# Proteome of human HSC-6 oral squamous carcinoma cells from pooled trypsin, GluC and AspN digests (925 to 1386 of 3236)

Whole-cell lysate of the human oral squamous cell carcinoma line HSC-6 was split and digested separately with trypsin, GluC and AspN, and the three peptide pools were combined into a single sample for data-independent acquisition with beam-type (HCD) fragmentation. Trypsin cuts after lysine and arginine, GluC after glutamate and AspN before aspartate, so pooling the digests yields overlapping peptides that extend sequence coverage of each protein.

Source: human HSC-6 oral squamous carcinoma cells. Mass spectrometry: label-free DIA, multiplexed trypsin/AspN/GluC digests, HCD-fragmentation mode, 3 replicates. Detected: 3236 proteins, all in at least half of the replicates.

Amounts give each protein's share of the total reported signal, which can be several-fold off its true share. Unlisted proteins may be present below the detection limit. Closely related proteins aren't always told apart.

925. NIPSNAP2 — 140 ppm
926. MRTO4 — 140 ppm
927. RAVER1 — 140 ppm
928. KRT9 — 140 ppm
929. CDH1 — 140 ppm
930. SCO1 — 140 ppm
931. ZC3H11A — 140 ppm
932. MRPL39 — 140 ppm
933. MRPL38 — 140 ppm
934. FAM83H — 140 ppm
935. MRPL45 — 140 ppm
936. U2SURP — 140 ppm
937. CMAS — 140 ppm
938. NUP93 — 140 ppm
939. COX7C — 140 ppm
940. MRPL4 — 140 ppm
941. IDH3G — 140 ppm
942. CHP1 — 140 ppm
943. ACAA1 — 140 ppm
944. VTA1 — 140 ppm
945. OLR1 — 140 ppm
946. RBBP7 — 140 ppm
947. GPRC5A — 140 ppm
948. PRDX4 — 140 ppm
949. ARPC5 — 140 ppm
950. PSMC1 — 140 ppm
951. PFDN4 — 140 ppm
952. MTHFD2 — 140 ppm
953. TUBA4A — 140 ppm
954. WDR12 — 140 ppm
955. UQCRQ — 140 ppm
956. FXR1 — 140 ppm
957. EIF4G1 — 140 ppm
958. TFAM — 140 ppm
959. CLUH — 130 ppm
960. OXCT1 — 130 ppm
961. EIF1 — 130 ppm
962. TXNRD2 — 130 ppm
963. KTN1 — 130 ppm
964. EIF2A — 130 ppm
965. ASS1 — 130 ppm
966. HLA-B — 130 ppm
967. SNW1 — 130 ppm
968. EIF3E — 130 ppm
969. NDUFA5 — 130 ppm
970. SPCS2 — 130 ppm
971. NDUFS2 — 130 ppm
972. CUTA — 130 ppm
973. H3C1 — 130 ppm
974. MRPL23 — 130 ppm
975. SAFB2 — 130 ppm
976. PYCR2 — 130 ppm
977. ARGLU1 — 130 ppm
978. NCBP2 — 130 ppm
979. EIF3B — 130 ppm
980. NRAS — 130 ppm
981. DNMT1 — 130 ppm
982. MISP — 130 ppm
983. NUMA1 — 130 ppm
984. MRPL15 — 130 ppm
985. MRPL40 — 130 ppm
986. CTNNB1 — 130 ppm
987. TPP1 — 130 ppm
988. TRIM29 — 130 ppm
989. SLC25A1 — 130 ppm
990. DSC2 — 130 ppm
991. RTRAF — 130 ppm
992. CSNK2B — 130 ppm
993. ARL6IP1 — 130 ppm
994. ACADM — 130 ppm
995. FAHD1 — 130 ppm
996. TIMM9 — 130 ppm
997. MRPL41 — 130 ppm
998. COLGALT1 — 130 ppm
999. POFUT1 — 130 ppm
1000. CPSF6 — 130 ppm
1001. H2BC18 — 130 ppm, seen in 2 of 3
1002. UBA1 — 130 ppm
1003. ATP1B1 — 130 ppm
1004. MRPL19 — 130 ppm
1005. VARS1 — 130 ppm
1006. HLA-C — 130 ppm
1007. AUP1 — 130 ppm
1008. CTSC — 120 ppm
1009. SRRM1 — 120 ppm
1010. MT-CO2 — 120 ppm
1011. IPO5 — 120 ppm
1012. MRGBP — 120 ppm
1013. HTATSF1 — 120 ppm
1014. PLIN3 — 120 ppm
1015. FLOT1 — 120 ppm
1016. COA3 — 120 ppm
1017. PRKAR1A — 120 ppm
1018. OLA1 — 120 ppm
1019. DDX42 — 120 ppm
1020. CDV3 — 120 ppm
1021. MRPS5 — 120 ppm
1022. SNRPD1 — 120 ppm
1023. NOL6 — 120 ppm
1024. TSR1 — 120 ppm
1025. GTF2I — 120 ppm
1026. FARSA — 120 ppm
1027. ERO1A — 120 ppm
1028. FKBP1A — 120 ppm
1029. MRPS12 — 120 ppm
1030. WDR3 — 120 ppm
1031. EXOSC3 — 120 ppm
1032. IGF2BP3 — 120 ppm
1033. VCL — 120 ppm
1034. SMU1 — 120 ppm
1035. NDUFA12 — 120 ppm
1036. EDF1 — 120 ppm
1037. LARS1 — 120 ppm
1038. HDAC1 — 120 ppm
1039. IGF2BP2 — 120 ppm
1040. THOC2 — 120 ppm
1041. PSMD6 — 120 ppm
1042. SMC3 — 120 ppm
1043. ABCD3 — 120 ppm
1044. SRM — 120 ppm
1045. ECI1 — 120 ppm
1046. HACD3 — 120 ppm
1047. FAM3C — 120 ppm
1048. RFC4 — 120 ppm
1049. LMAN2 — 120 ppm
1050. INF2 — 120 ppm
1051. SCRIB — 120 ppm
1052. DSTN — 120 ppm
1053. TUBB2A/TUBB2B — 120 ppm
1054. UBXN1 — 120 ppm
1055. SCAMP2 — 120 ppm
1056. NUDC — 120 ppm
1057. NSA2 — 120 ppm
1058. UPF1 — 120 ppm
1059. ETHE1 — 120 ppm
1060. COPB1 — 120 ppm
1061. EEF1E1 — 120 ppm
1062. COG3 — 120 ppm
1063. CCAR1 — 120 ppm
1064. CROCC — 120 ppm
1065. ATP6V1A — 120 ppm
1066. MRPS2 — 120 ppm
1067. ESYT1 — 120 ppm
1068. TACO1 — 120 ppm
1069. NDUFS5 — 110 ppm
1070. MIX23 — 110 ppm
1071. SERPINB5 — 110 ppm
1072. DNAJB1 — 110 ppm
1073. HCCS — 110 ppm
1074. NDUFS8 — 110 ppm
1075. SART1 — 110 ppm
1076. VAMP2 — 110 ppm
1077. FKBP4 — 110 ppm
1078. CDK12 — 110 ppm
1079. SURF6 — 110 ppm
1080. LBR — 110 ppm
1081. POLR2E — 110 ppm
1082. EIF3D — 110 ppm
1083. IK — 110 ppm
1084. MIA3 — 110 ppm
1085. UTP18 — 110 ppm
1086. EXOSC4 — 110 ppm
1087. GCSH — 110 ppm
1088. PGRMC2 — 110 ppm
1089. LUC7L3 — 110 ppm
1090. EIF4G2 — 110 ppm
1091. NDUFB1 — 110 ppm
1092. EIF3H — 110 ppm
1093. MRPL3 — 110 ppm
1094. PSME1 — 110 ppm
1095. FKBP8 — 110 ppm
1096. DTYMK — 110 ppm
1097. PSMD13 — 110 ppm
1098. IWS1 — 110 ppm
1099. IDH3B — 110 ppm
1100. CPVL — 110 ppm
1101. FIP1L1 — 110 ppm
1102. PROCR — 110 ppm
1103. PPT1 — 110 ppm
1104. PSMD7 — 110 ppm
1105. UTP14A — 110 ppm
1106. WDR1 — 110 ppm
1107. PSMD2 — 110 ppm
1108. SNAP23 — 110 ppm
1109. PSMD4 — 110 ppm
1110. TRIM23 — 110 ppm
1111. DBT — 110 ppm
1112. SMARCA4 — 110 ppm
1113. ARF6 — 110 ppm
1114. SPRYD4 — 110 ppm
1115. UBXN4 — 110 ppm
1116. PAF1 — 110 ppm
1117. DDX56 — 110 ppm
1118. THEM6 — 110 ppm
1119. FAR1 — 110 ppm
1120. NUP133 — 110 ppm
1121. EXOSC2 — 110 ppm
1122. GSS — 110 ppm
1123. USP39 — 110 ppm
1124. CPSF2 — 110 ppm
1125. KPNA4 — 110 ppm
1126. DNAJC3 — 110 ppm
1127. RAP2B — 110 ppm
1128. RAB11A — 110 ppm
1129. MFAP1 — 110 ppm
1130. TRA2A — 110 ppm
1131. SMARCB1 — 110 ppm
1132. PON2 — 110 ppm
1133. WDR77 — 110 ppm
1134. TMED4 — 110 ppm
1135. CCDC86 — 110 ppm
1136. TPX2 — 110 ppm
1137. NUP155 — 110 ppm
1138. PUM3 — 100 ppm
1139. MRPL21 — 100 ppm
1140. SNRPB2 — 100 ppm
1141. POLR2B — 100 ppm
1142. NGDN — 100 ppm
1143. PSMD8 — 100 ppm
1144. OPA1 — 100 ppm
1145. AGR2 — 100 ppm
1146. WDR43 — 100 ppm
1147. TJP2 — 100 ppm
1148. UTP3 — 100 ppm
1149. RAB5C — 100 ppm
1150. COPZ1 — 100 ppm
1151. CAD — 100 ppm
1152. DNAJC11 — 100 ppm
1153. ACBD3 — 100 ppm
1154. CDH3 — 100 ppm
1155. RBX1 — 100 ppm
1156. ELOB — 100 ppm
1157. PC — 100 ppm
1158. FABP5 — 100 ppm
1159. RRP9 — 100 ppm
1160. COPE — 100 ppm
1161. SDCBP — 100 ppm
1162. LAMB3 — 100 ppm
1163. HSD17B4 — 100 ppm
1164. ACTL6A — 100 ppm
1165. UFM1 — 100 ppm
1166. LAMA3 — 100 ppm
1167. SYPL1 — 100 ppm
1168. SEC61A1 — 100 ppm
1169. ABCF2 — 100 ppm
1170. RNH1 — 100 ppm
1171. GNAS — 100 ppm
1172. GET3 — 100 ppm
1173. MRPS25 — 100 ppm
1174. ADAM10 — 100 ppm
1175. MICOS10 — 100 ppm
1176. PPL — 100 ppm
1177. PWP2 — 100 ppm
1178. CSTF1 — 100 ppm
1179. PSPC1 — 100 ppm
1180. L1CAM — 99 ppm
1181. DDX46 — 99 ppm
1182. ZMPSTE24 — 99 ppm
1183. MAVS — 99 ppm
1184. MRPS34 — 99 ppm
1185. RPA3 — 99 ppm
1186. BZW2 — 99 ppm
1187. MAGOH — 99 ppm
1188. MRPS14 — 99 ppm
1189. PSIP1 — 99 ppm
1190. PSMB7 — 99 ppm
1191. UBE2N — 99 ppm
1192. VAMP3 — 98 ppm
1193. MMP14 — 98 ppm
1194. TM9SF2 — 98 ppm
1195. ACTR1A — 98 ppm
1196. ADK — 98 ppm
1197. M6PR — 98 ppm
1198. CSTF3 — 98 ppm
1199. HDGFL2 — 98 ppm
1200. EPHA2 — 98 ppm
1201. LSM7 — 98 ppm
1202. MAT2A — 98 ppm
1203. RPL38 — 97 ppm
1204. MTCH2 — 97 ppm
1205. GLO1 — 97 ppm
1206. STRBP — 97 ppm
1207. TXN2 — 97 ppm
1208. PRPF3 — 97 ppm
1209. UQCR10 — 97 ppm
1210. EIF3K — 97 ppm
1211. CLIC4 — 97 ppm
1212. EEF1A2 — 97 ppm
1213. ALDH2 — 97 ppm
1214. DDX54 — 97 ppm
1215. MRPL49 — 97 ppm
1216. GNAI3 — 96 ppm
1217. MRPS35 — 96 ppm
1218. DNAJA2 — 96 ppm
1219. NHERF1 — 96 ppm
1220. OCIAD2 — 96 ppm
1221. LAMTOR4 — 96 ppm
1222. GRWD1 — 96 ppm
1223. TMOD3 — 96 ppm
1224. MRPL54 — 95 ppm
1225. IL18 — 95 ppm
1226. NUSAP1 — 95 ppm
1227. ROMO1 — 95 ppm
1228. UFD1 — 95 ppm
1229. TXNRD1 — 95 ppm
1230. EMC1 — 95 ppm
1231. MYO1B — 94 ppm
1232. TM9SF3 — 94 ppm
1233. ALDH1B1 — 94 ppm
1234. AP2A1 — 94 ppm
1235. PNP — 94 ppm
1236. CD99 — 94 ppm
1237. ZNF185 — 93 ppm
1238. CTSA — 93 ppm
1239. ZNF326 — 93 ppm
1240. EFHD2 — 93 ppm
1241. CORO1B — 93 ppm
1242. MTREX — 93 ppm
1243. ANXA7 — 93 ppm
1244. NUP50 — 93 ppm
1245. GALNT2 — 93 ppm
1246. NAPA — 93 ppm
1247. LEMD3 — 93 ppm
1248. CD47 — 93 ppm
1249. HDHD5 — 92 ppm
1250. RRBP1 — 92 ppm
1251. RPA1 — 92 ppm
1252. COA7 — 92 ppm
1253. CD276 — 92 ppm
1254. MANF — 92 ppm
1255. SCFD1 — 92 ppm
1256. ANXA11 — 92 ppm
1257. NOMO3/NOMO2 — 91 ppm
1258. LIN7C — 91 ppm
1259. SUMO1 — 91 ppm
1260. TCEA1 — 91 ppm
1261. UBQLN1 — 91 ppm
1262. ZC3H14 — 91 ppm
1263. RPL36AL — 91 ppm
1264. ITPRID2 — 91 ppm
1265. RPL7L1 — 91 ppm
1266. NXF1 — 90 ppm
1267. HP1BP3 — 90 ppm
1268. SPTLC1 — 90 ppm
1269. TOX4 — 90 ppm
1270. CAND1 — 90 ppm
1271. GSTK1 — 90 ppm
1272. EXOSC6 — 90 ppm
1273. TIMM44 — 90 ppm
1274. S100A2 — 90 ppm
1275. PMPCB — 90 ppm
1276. CREG1 — 90 ppm
1277. PDCD6IP — 90 ppm
1278. BID — 89 ppm
1279. EPB41L2 — 89 ppm
1280. MAGT1 — 89 ppm
1281. DNTTIP2 — 89 ppm
1282. NFS1 — 89 ppm
1283. HSDL2 — 89 ppm
1284. GNS — 89 ppm
1285. HEATR1 — 89 ppm
1286. PLOD1 — 88 ppm
1287. NIFK — 88 ppm
1288. SARS1 — 88 ppm
1289. TBCA — 88 ppm
1290. DPM1 — 88 ppm
1291. TFB2M — 88 ppm
1292. RBM19 — 88 ppm
1293. PWP1 — 88 ppm
1294. TMEM43 — 88 ppm
1295. SMCHD1 — 88 ppm
1296. ACLY — 88 ppm
1297. IFI16 — 88 ppm
1298. PPIG — 88 ppm
1299. PSMD1 — 88 ppm
1300. CD151 — 87 ppm
1301. IMP4 — 87 ppm
1302. NOL9 — 87 ppm
1303. CHD8 — 87 ppm
1304. ARF4 — 87 ppm
1305. SMARCE1 — 87 ppm
1306. CYRIB — 87 ppm
1307. MRPL53 — 87 ppm
1308. COTL1 — 87 ppm
1309. LRPAP1 — 87 ppm
1310. UTP11 — 87 ppm, seen in 2 of 3
1311. NUP54 — 86 ppm
1312. AGPS — 86 ppm
1313. ELOVL1 — 86 ppm
1314. PPIE — 85 ppm
1315. AIP — 85 ppm
1316. PTK7 — 85 ppm
1317. RFC5 — 85 ppm
1318. NDUFB6 — 85 ppm
1319. SUGT1 — 85 ppm
1320. IRF2BPL — 85 ppm
1321. NCBP1 — 85 ppm
1322. MAPRE1 — 85 ppm
1323. MED15 — 85 ppm
1324. AGK — 85 ppm
1325. LAMC2 — 85 ppm
1326. TIMM50 — 84 ppm
1327. TMED2 — 84 ppm
1328. PAM16 — 84 ppm
1329. BCL2L13 — 84 ppm
1330. DYNC1H1 — 84 ppm
1331. CSNK2A2 — 84 ppm
1332. PIGK — 84 ppm
1333. HEXB — 84 ppm
1334. SCP2 — 84 ppm
1335. NUP205 — 84 ppm
1336. LARP1 — 84 ppm
1337. MCTS1 — 84 ppm
1338. SART3 — 83 ppm
1339. KIF22 — 83 ppm
1340. ATAD2 — 83 ppm
1341. RAB13 — 83 ppm
1342. MYCBP — 83 ppm
1343. RPP25L — 83 ppm
1344. NUP37 — 83 ppm
1345. TPM2 — 83 ppm
1346. CSNK1A1 — 83 ppm
1347. HMGB3 — 83 ppm
1348. LUC7L2 — 83 ppm
1349. SPEN — 82 ppm
1350. ZFR — 82 ppm
1351. RAE1 — 82 ppm
1352. ETF1 — 82 ppm
1353. NMT1 — 82 ppm
1354. WDR36 — 82 ppm
1355. MOGS — 82 ppm
1356. RPL39/RPL39P5 — 82 ppm
1357. PACSIN3 — 82 ppm
1358. LETM1 — 82 ppm
1359. CLPTM1L — 82 ppm
1360. ARPC1A — 82 ppm
1361. ELAC2 — 82 ppm
1362. IRF2BP2 — 81 ppm
1363. RBM12B — 81 ppm
1364. ABCF1 — 81 ppm
1365. MRPS15 — 81 ppm
1366. CCDC47 — 81 ppm
1367. LYRM4 — 81 ppm
1368. SEC62 — 81 ppm
1369. WDR33 — 81 ppm
1370. PCMT1 — 81 ppm
1371. EIF3C — 81 ppm
1372. ALDH7A1 — 81 ppm
1373. MRPL44 — 80 ppm
1374. EMC10 — 80 ppm
1375. MRPL43 — 80 ppm
1376. PSMD14 — 80 ppm
1377. ISG15 — 80 ppm
1378. AP2S1 — 80 ppm
1379. NLE1 — 80 ppm
1380. XPO1 — 80 ppm
1381. PDCD6 — 80 ppm
1382. ITGB6 — 80 ppm
1383. MRPS6 — 80 ppm
1384. CIRBP — 80 ppm
1385. TXNDC12 — 80 ppm
1386. DNAJA1 — 80 ppm